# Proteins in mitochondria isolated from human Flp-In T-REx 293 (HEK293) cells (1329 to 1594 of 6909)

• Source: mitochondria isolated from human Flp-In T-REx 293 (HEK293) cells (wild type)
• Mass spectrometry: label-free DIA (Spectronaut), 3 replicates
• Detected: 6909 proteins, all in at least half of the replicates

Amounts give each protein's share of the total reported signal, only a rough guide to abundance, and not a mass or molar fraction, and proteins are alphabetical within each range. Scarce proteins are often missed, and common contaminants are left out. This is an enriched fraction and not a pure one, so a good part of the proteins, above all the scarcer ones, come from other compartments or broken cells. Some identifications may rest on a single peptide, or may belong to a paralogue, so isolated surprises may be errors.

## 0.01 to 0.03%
AAAS [Q9NRG9]; ABCB7 [O75027]; ABHD11 [Q8NFV4]; ACBD5 [Q5T8D3]; ACLY [P53396]; ACSS1 [Q9NUB1]; ACTR2 [P61160]; AFDN [P55196]; AGPAT2 [O15120]; ANP32B [Q92688]; ANXA5 [P08758]; ANXA6 [P08133].
ARL15 [Q9NXU5]; ARL8A [Q96BM9]; ARMC1 [Q9NVT9]; ATAD3B [Q5T9A4]; ATP6V1A [P38606]; ATP6V1F [Q16864]; ATRAID [Q6UW56]; B3GAT3 [O94766]; BACC1 [Q8IXM2]; BAX [Q07812]; BCKDK [O14874]; BCL2L13 [Q9BXK5].
BUB3 [O43684]; CAP1 [Q01518]; CBR1 [P16152]; CD44 [P16070]; CD46 [P15529]; CDS2 [O95674]; CHID1 [Q9BWS9]; CHMP5 [Q9NZZ3]; CHMP6 [Q96FZ7]; CKS1B [P61024]; CKS2 [P33552]; CLCC1 [Q96S66].
CLIC4 [Q9Y696]; CLNS1A [P54105]; COA1 [Q9GZY4]; COQ8B [Q96D53]; COX7A2L [O14548]; CPNE8 [Q86YQ8]; CSNK2B [P67870]; CSRP2 [Q16527]; CTSA [P10619]; CTSC [P53634]; DAG1 [Q14118]; DBT [P11182].
DCTPP1 [Q9H773]; DDX28 [Q9NUL7]; DEK [P35659]; DERL1 [Q9BUN8]; DERL2 [Q9GZP9]; DHCR24 [Q15392]; DHRS4 [Q9BTZ2]; DHRS7 [Q9Y394]; DLG1 [Q12959]; DNAJC10 [Q8IXB1]; DNAJC16 [Q9Y2G8]; DNAJC3 [Q13217].
DNM1L [O00429]; DOLPP1 [Q86YN1]; DYNC1LI2 [O43237]; ECSIT [Q9BQ95]; EFTUD2 [Q15029]; EI24 [O14681]; EIF2S1 [P05198]; EIF3A [Q14152]; EIF3E [P60228]; EIF3G [O75821]; EIF3J [O75822]; EIF3L [Q9Y262].
ELMOD2 [Q8IZ81]; ENPP1 [P22413]; ENPP4 [Q9Y6X5]; EPHA2 [P29317]; EPRS1 [P07814]; ERG28 [Q9UKR5]; ERGIC1 [Q969X5]; ERGIC3 [Q9Y282]; ERI3 [O43414]; ERLIN1 [O75477]; ERMP1 [Q7Z2K6]; ETF1 [P62495].
FAM241B [Q96D05]; FAR1 [Q8WVX9]; FASTKD2 [Q9NYY8]; FERMT2 [Q96AC1]; FOCAD [Q5VW36]; FUBP3 [Q96I24]; FUCA1 [P04066]; FUNDC2 [Q9BWH2]; FXR2 [P51116]; GALNT7 [Q86SF2]; GART [P22102]; GLB1 [P16278].
GLDC [P23378]; GLT8D1 [Q68CQ7]; GOLGB1 [Q14789]; GOLIM4 [O00461]; GOLPH3 [Q9H4A6]; GSTK1 [Q9Y2Q3]; GSTO1 [P78417]; GTF2I [P78347]; GUK1 [Q16774]; HCCS [P53701]; HEBP1 [Q9NRV9]; HPRT1 [P00492].
HSD17B7 [P56937]; HSDL2 [Q6YN16]; HTRA2 [O43464]; ICMT [O60725]; IGF2BP2 [Q9Y6M1]; IGF2BP3 [O00425]; ISCA1 [Q9BUE6]; JPT1 [Q9UK76]; KARS1 [Q15046]; KIF5C [O60282]; LAMTOR5 [O43504]; LANCL1 [O43813].
LASP1 [Q14847]; LCP1 [P13796]; LEMD2 [Q8NC56]; LLGL1 [Q15334]; LNPEP [Q9UIQ6]; LPCAT2 [Q7L5N7]; LRRC47 [Q8N1G4]; LRRC57 [Q8N9N7]; LSM6 [P62312]; LYPLA1 [O75608]; MAGT1 [Q9H0U3]; MALSU1 [Q96EH3].
MAPK13 [O15264]; MAVS [Q7Z434]; MBLAC2 [Q68D91]; MFAP3 [P55082]; MFF [Q9GZY8]; MGST3 [O14880]; MINPP1 [Q9UNW1]; MOSPD2 [Q8NHP6]; MRE11 [P49959]; MRPL10 [Q7Z7H8]; MRPL4 [Q9BYD3]; MRPS21 [P82921].
MRPS30 [Q9NP92]; MSMO1 [Q15800]; MT-CYB [P00156]; MTARC1 [Q5VT66]; MTARC2 [Q969Z3]; MTCH1 [Q9NZJ7]; NAA20 [P61599]; NARS1 [O43776]; NDC1 [Q9BTX1]; NDUFA6 [P56556]; NDUFAF7 [Q7L592]; NDUFC1 [O43677].
NECAP2 [Q9NVZ3]; NHERF1 [O14745]; NHERF2 [Q15599]; NOMO1 [Q15155]; NPC1 [O15118]; NT5DC2 [Q9H857]; NUBPL [Q8TB37]; NUCB2 [P80303]; OPA3 [Q9H6K4]; OSBP [P22059]; OSBPL8 [Q9BZF1]; PAIP1 [Q9H074].
PCCB [P05166]; PCK2 [Q16822]; PCNA [P12004]; PDE12 [Q6L8Q7]; PDK1 [Q15118]; PDK3 [Q15120]; PICALM [Q13492]; PLBD2 [Q8NHP8]; PNKD [Q8N490]; POGLUT2 [Q6UW63]; PPOX [P50336]; PPP2CB [P62714].
PPP6R1 [Q9UPN7]; PRCP [P42785]; PRPS1 [P60891]; PRXL2A [Q9BRX8]; PSIP1 [O75475]; PSMF1 [Q92530]; PTRH2 [Q9Y3E5]; PURA [Q00577]; QPCTL [Q9NXS2]; QSOX2 [Q6ZRP7]; RAB34 [Q9BZG1]; RAE1 [P78406].
RANBP2 [P49792]; RCC1 [P18754]; RDH11 [Q8TC12]; RDH13 [Q8NBN7]; RDH14 [Q9HBH5]; REEP4 [Q9H6H4]; RFT1 [Q96AA3]; RILPL1 [Q5EBL4]; RIOX1 [Q9H6W3]; RMDN1 [Q96DB5]; RNASET2 [O00584]; RPA3 [P35244].
RPL27 [P61353]; RUVBL1 [Q9Y265]; SCCPDH [Q8NBX0]; SCD [O00767]; SCFD1 [Q8WVM8]; SCPEP1 [Q9HB40]; SELENOF [O60613]; SEPTIN2 [Q15019]; SF3B2 [Q13435]; SF3B6 [Q9Y3B4]; SLC18B1 [Q6NT16]; SLC1A4 [P43007].
SLC25A15 [Q9Y619]; SLC25A19 [Q9HC21]; SLC25A22 [Q9H936]; SLC30A1 [Q9Y6M5]; SLC30A7 [Q8NEW0]; SLC6A15 [Q9H2J7]; SLC6A6 [P31641]; SLIT1 [O75093]; SMIM11 [P58511]; SMIM26 [A0A096LP01]; SNRPD1 [P62314]; SNTB2 [Q13425].
SNX12 [Q9UMY4]; SRSF11 [Q05519]; ST13 [P50502]; STON2 [Q8WXE9]; STX10 [O60499]; STX6 [O43752]; SVIP [Q8NHG7]; SYNGR1 [O43759]; TAMM41 [Q96BW9]; TAPBP [O15533]; TEX264 [Q9Y6I9]; TLCD3A [Q8TBR7].
TLN1 [Q9Y490]; TM9SF1 [O15321]; TMBIM6 [P55061]; TMED1 [Q13445]; TMEM115 [Q12893]; TMEM165 [Q9HC07]; TMEM237 [Q96Q45]; TMEM256 [Q8N2U0]; TMEM41A [Q96HV5]; TMX4 [Q9H1E5]; TOP2A [P11388]; TOR1AIP2 [Q8NFQ8].
TPD52L2 [O43399]; TRIR [Q9BQ61]; TSPAN13 [O95857]; TUBG1 [P23258]; TVP23C/TVP23B [Q96ET8]; TXNRD2 [Q9NNW7]; TYSND1 [Q2T9J0]; UBAP2L [Q14157]; UBE2G2 [P60604]; UGGT1 [Q9NYU2]; VARS1 [P26640]; VRK1 [Q99986].
VTI1A [Q96AJ9]; ZNF207 [O43670].